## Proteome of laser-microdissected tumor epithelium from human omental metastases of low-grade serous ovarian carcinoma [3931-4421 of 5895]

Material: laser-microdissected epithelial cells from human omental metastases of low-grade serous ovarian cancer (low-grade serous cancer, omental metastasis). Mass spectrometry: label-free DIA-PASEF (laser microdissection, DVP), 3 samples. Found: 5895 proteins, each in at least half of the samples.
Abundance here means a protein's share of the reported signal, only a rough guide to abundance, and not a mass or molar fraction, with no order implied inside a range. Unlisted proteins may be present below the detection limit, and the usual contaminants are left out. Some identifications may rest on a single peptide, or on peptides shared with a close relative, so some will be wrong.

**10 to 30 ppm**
• A0A0G2JRQ6 Ig-like domain-containing protein
• AASS
• ABCB10
• ABCB6
• ABCF2
• ABR
• ACOT8
• ACP2
• ACSL4
• ACSM3
• ADO
• AFG2A
• AGPAT2
• AGPAT3
• AK6
• AKR1D1
• AKT1
• AKT2
• ALKBH4
• AMFR
• ANKRD28
• ANKRD30A
• ANKRD6
• ANKS1A
• ANO6
• AOC3
• APOB
• ARFGAP1
• ARHGEF12
• ARMT1
• ARVCF
• ASB6
• ASPM
• ASPN
• ATE1
• ATG3
• ATL2
• ATN1
• ATP6V0A2
• ATP6V1F
• ATP8B1
• ATPAF1
• B3GAT3
• B9D1
• BAG1
• BAIAP2L1
• BBS1
• BCAR1
• BCL2L13
• BCL9L
• BET1L
• BOD1L1
• BPGM
• BRD1
• BRD2
• BRK1
• BUD31
• C2orf49
• C4B
• CA2
• CADM2
• CADM3
• CALB1
• CAMK1D
• CAMLG
• CAV2
• CBX8
• CCDC25
• CCDC82
• CCDC88A
• CD44
• CD55
• CDC16
• CDC27
• CDK12
• CDK5
• CEBPB
• CENPB
• CENPV
• CENPVL1/CENPVL2
• CEP250
• CFAP53
• CHMP4A
• CHMP5
• CHST14
• CLPTM1
• CLPTM1L
• CMPK2
• CMSS1
• CNOT10
• COL11A1
• COMMD4
• COMMD5
• COMP
• COQ5
• CORO2A
• COX7A2L
• CPD
• CRB2
• CSPG4
• CST3
• CTPS2
• CWC22
• CYB5R2
• CYHR1
• CYP1B1
• CYP4F3
• DACH1
• DCTD
• DCTN4
• DCUN1D1
• DCUN1D5
• DDX20
• DHRS11
• DHRS7B
• DHX29
• DHX36
• DHX37
• DHX40
• DHX57
• DMAC2L
• DNAAF3
• DNAI1
• DNAJB2
• DNAJC25
• DOCK11
• DPCD
• DPF2
• DPP9
• DTX3L
• DYNC1LI1
• ECHDC3
• ECM1
• EEF2K
• EFHD1
• EFL1
• EHMT2
• EIF2AK4
• EIF2B2
• EIF4G3
• ELAC2
• EMC3
• ERBIN
• ERGIC2
• ERLEC1
• ESF1
• ESPN
• EXOSC5
• EXOSC8
• EXOSC9
• FAM107A
• FAM114A1
• FAM120B
• FAM120C
• FAM9C
• FAP
• FBP1
• FBXW9
• FHIP2A
• FUCA2
• FYTTD1
• GALNT7
• GCFC2
• GCLC
• GDAP1
• GIT2
• GOLGA4
• GOLGA5
• GOLGA7
• GOLT1B
• GPAA1
• GPKOW
• GRB7
• HDAC2
• HDAC3
• HEATR3
• HINT3
• HLA-DPA1
• HOOK1
• HPCAL1
• HPGD
• HSBP1
• HSPA12A
• HTRA1
• HTT
• HYPK
• IFIT2
• IFT172
• IGHV3-72
• IL16
• INPPL1
• IPO8
• IQGAP2
• IREB2
• IRS2
• ISCA2
• ISCU
• ITPR2
• ITSN2
• JPH4
• JUNB
• KANK2
• KAT7
• KBTBD11
• KCTD1
• KDM5C
• KEAP1
• KHDC4
• KIAA2013
• KIF1C
• KLK6
• KNOP1
• LDHAL6A
• LDHD
• LGALS9B/LGALS9C
• LIG1
• LLGL1
• LONRF2
• LPCAT1
• LRIG1
• LRP10
• LRWD1
• LSP1
• LUC7L
• LY75
• LYSMD2
• LYZ
• MAP1A
• MAP2K4
• MAP4K5
• MAPK8IP3
• MARK2
• MBD1
• MBLAC2
• MBOAT2
• ME3
• MED17
• MFN1
• Mgu
• MICAL3
• MID1
• MLH1
• MMAA
• MMGT1
• MNDA
• MOB2
• MOCS2
• MON2
• MRPL10
• MRPL28
• MRPL3
• MRPL45
• MRPS11
• MRPS14
• MRPS33
• MSTO1
• MTA3
• MTHFS
• MTX1
• MYH16
• MYO5C
• MZB1
• NAA10
• NAGA
• NBAS
• NCDN
• NCKIPSD
• NECAP1
• NECAP2
• NFYB
• NLE1
• NMNAT1
• NOL4/NOL4L
• NPM3
• NRCAM
• NSA2
• NSD3
• NSMCE3
• NSRP1
• NSUN5
• NUB1
• NUBPL
• OBSL1
• OPTN
• ORC2
• OSBPL3
• OSTF1
• OTULIN
• P3H1
• P3H3
• PAAF1
• PAK4
• PARD3B
• PARP12
• PASK
• PATJ
• PCDH7
• PCF11
• PCM1
• PCOLCE
• PEX14
• PEX5
• PEX6
• PHLDB1
• PI4K2A
• PI4KB
• PIP4K2B
• PITPNM1
• PLCD1
• PLCG2
• PLEKHA4
• PLEKHS1
• PLTP
• POGLUT3
• POLD2
• POLR1B
• POLR1F
• POLR2H
• POLR3E
• POM121C
• POP4
• PPIE
• PPIL3
• PPP1R18
• PPP2R5D
• PPP6C
• PPP6R3
• PREPL
• PRKAR2B
• PRMT2
• PTGR3
• PTPN12
• PTPRG
• PTRH1
• PTRH2
• PTX3
• PUDP
• PYCR1
• PYROXD2
• RABEP2
• RABGGTB
• RAC2
• RAI1
• RAP1GDS1
• RASA4B/RASA4
• RB1
• RBM15B
• RBPJ
• RELL1
• REPS1
• RETREG2
• RHOB
• RHOF
• RNF170
• RNF2
• RPAP3
• RPL26L1
• RPP25L
• RPS6KA4
• RPUSD2
• RRAGC
• RRM1
• RRP7A
• RSBN1
• RSBN1L
• RSPH6A
• RTF2
• RTKN
• RXRB
• S100A8
• SARAF
• SARM1
• SCAF1
• SCAF11
• SCAMP4
• SCYL2
• SDAD1
• SDC2
• SDC4
• SDCBP
• SDR39U1
• SEC11C
• SEC14L2
• SEPTIN10
• SETD2
• SETDB1
• SETMAR
• SF3B5
• SFT2D3
• SHOC2
• SIRT5
• SLC12A2
• SLC25A46
• SLC35E1
• SLC39A7
• SLC4A1AP
• SMAP
• SMAP2
• SMARCA1
• SMNDC1
• SMYD5
• SNAP29
• SNRNP27
• SNX17
• SNX9
• SOD3
• SOX17
• SPATA20
• SPG7
• SPIN1
• SRP54
• SSBP2
• STAM
• STAM2
• STRIP1
• STX18
• STX6
• SUPT4H1
• SYK
• SYNGR1
• SYNJ2
• TACC1
• TACC2
• TAF6
• TAF9
• TANK
• TBC1D10B
• TBC1D17
• TBC1D2
• TCF20
• TCHP
• TEP1
• TGOLN2
• THSD7A
• THUMPD3
• TIMM22
• TIMP1
• TMEM160
• TMEM161A
• TMEM167A
• TMEM17
• TMTC3
• TNS2
• TOR1AIP2
• TP53I11
• TPRKB
• TPRN
• TRAPPC9
• TRIM33
• TRMT1L
• TSEN34
• TSPAN14
• TTC4
• TUSC3
• UBA5
• UBE3C
• UBQLN1
• UCHL1
• UCKL1
• UQCC3
• USP12/USP46
• USP19
• USP24
• USP40
• UTP20
• UTP23
• VCPIP1
• VMP1
• VPS33A
• VPS33B
• WDFY1
• WDR24
• WDR5
• WDR54
• WDR74
• WIPF2
• WLS
• WTAP
• WWC1
• XPO4
• YEATS4
• ZDHHC5
• ZFP91
• ZFYVE19
• ZMIZ1
• ZMYM3
• ZMYND11
• ZNF598
• ZNF768
• ZSCAN18
• ZW10